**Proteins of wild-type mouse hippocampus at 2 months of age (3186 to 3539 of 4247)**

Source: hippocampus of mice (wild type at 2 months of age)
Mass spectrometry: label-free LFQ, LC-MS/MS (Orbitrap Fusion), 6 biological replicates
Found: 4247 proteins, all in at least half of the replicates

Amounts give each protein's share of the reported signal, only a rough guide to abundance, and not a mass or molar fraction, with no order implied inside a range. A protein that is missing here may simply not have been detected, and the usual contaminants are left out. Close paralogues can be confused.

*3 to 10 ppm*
2410002F23Rik
Abcf1
Abi3
Abl2
Abraxas2
Acbd3
Ache
Acot1
Acsl4
Adck1
Adcy8
Adgrb2
Ado
Agbl1
Ankdd1b
Anln
Anpep
Ap3b1
Ap3m1
Aplp2
Apool
Arf2
Arfip1
Arhgap21
Arhgef25
Arl2
Arpc1b
Arvcf
Atp2c1
Atp8a2
Bag4
Brinp2
Bzw2
Cacna1c
Cacng2
Camlg
Castor2
Cavin1
Cbarp
Cbl
Cc2d1a
Ccdc102a
Ccdc22
Ccdc25
Ccdc43
Ccdc90b
Cck
Cd44
Cdh10
Cert1
Ces1c
Cfap418
Chga
Chid1
Cisd3
Cit
Clpb
Clvs2
Cnnm2
Coa7
Col4a2
Commd10
Commd2
Coq5
Cox7a2l
Cpeb4
Cracd
Csmd2
Ctps1
Cul7
Cx3cl1
Cyp2d22
Cyp51a1
Dap3
Dcakd
Dcc
Dcun1d2
Ddx19b
Ddx42
Dennd10
Dgkd
Dguok
Dhrs7
Dhrs7b
Dkk3
Dnajc3
Doc2a
Dpm1
Dpp8
Dpp9
Drap1
Ears2
Ebp
Edc3
Edc4
Ehbp1
Eif2b1
Eif4ebp2
Emc3
Eml1
Epb41
Evi5l
F3
Fam171b
Fam234b
Fbxo22
Fdx2
Fgf1
Fibcd1
Fkbp5
Flnc
Fntb
Gba2
Gc
Gcat
Gcc2
Gdpgp1
Glyr1
Gmppa
Gmpr2
Gnal
Golga3
Golph3
Gpc5
Gpsm2
Grid1
Gsdme
Gspt2
Gucy1a1
Hace1
Hap1
Hcfc1
Hdhd3
Hectd3
Hemk2
Hexa
Hikeshi
Hmga1
Hmgb3
Hopx
Hspa13
Hspbp1
Ica1
Ift22
Igkc
Ildr2
Iqgap1
Itsn2
Jagn1
Jph3
Kcmf1
Kcnip2
Kcnn2
Klhl22
Lamp5
Luzp1
Lypd1
Lysmd1
Lzic
Lzts3
Map2k7
Map4k3
Map7
Mast3
Mbd3
Mbnl2
Mcam
Mcat
Memo1
Metap1
Mettl26
Mfsd6
Miga1
Mix23
Mlh3
Mmgt1
Mocs3
Mri1
Mrpl4
Mrps22
Mrs2
Mrtfa
Mrtfb
Msi2
Mta2
Mtres1
Mtrex
Mtx3
Mvk
Naga
Nanp
Ndufaf3
Nenf
Nherf2
Nlgn4l
Nme3
Nrp2
Ntng1
Ntng2
Nudcd2
Nup62
Nup98
Osbpl6
Osbpl9
Otud6b
Pabpc4
Pank4
Papss1
Parva
Pbdc1
Pcbd1
Pcdh9
Pde10a
Pex14
Phip
Pi4k2a
Pik3c3
Pitpnm3
Pkp2
Plppr3
Plrg1
Pls1
Plxnc1
Plxnd1
Pmm2
Pnck
Pnn
Pnpla8
Poldip2
Pon2
Porcn
Ppip5k1
Ppp1r11
Ppp2r2c
Prp4k
Prps2
Prrc1
Ptcd3
Ptp4a2
Pum1
Pym1
Q9CPS8 – Small membrane A-kinase anchor protein
Rab26
Rabif
Ralyl
Ranbp9
Rars2
Rasgrp1
Rbm10
Rcan1
Rer1
Retreg3
Rexo2
Romo1
Rp2
Rprd1b
RtcA
Rtn4ip1
Ryr1
S100a16
Sap18
Sart3
Sbds
Scamp4
Scrg1
Sdhd
Sec11c
Sec61g
Sephs1
Serpinh1
Serpini1
Setd3
Sf3b6
Sh2d5
Slc12a6
Slc14a1
Slc20a2
Slc25a20
Slc25a42
Slc39a6
Slc4a8
Slc6a9
Slc7a10
Slc9a7
Sltm
Smap
Smu1
Snap23
Snrpb2
Snw1
Snx32
Spata22
Spcs1
Spock1
Sqstm1
Srp14
Srrm1
Srsf11
Srsf4
Srsf5
Stambp
Stim1
Stk11
Strip2
Stt3a
Stxbp3
Supv3l1
Svip
Taf15
Tbc1d17
Tbrg4
Tgm2
Thoc2
Timm23
Tm9sf3
Tmed9
Tmem109
Tmem121b
Tmem43
Tomm40l
Top1
Tpbg
Tpd52l1
Tra2a
Trappc14
Trip12
Trpv2
Tsc2
Ttc19
Ttpal
Tusc3
Ubfd1
Ubp1
Ubxn4
Ugt8
Upf2
Uqcc1
Vamp4
Vipas39
Vps36
Vps4b
Washc1
Wdr11
Wnk1
Ybx1
Yjefn3
Ythdf2
Zfyve1
Zmpste24
Znf326
Zranb2
Zwint
Zyg11b
Zyx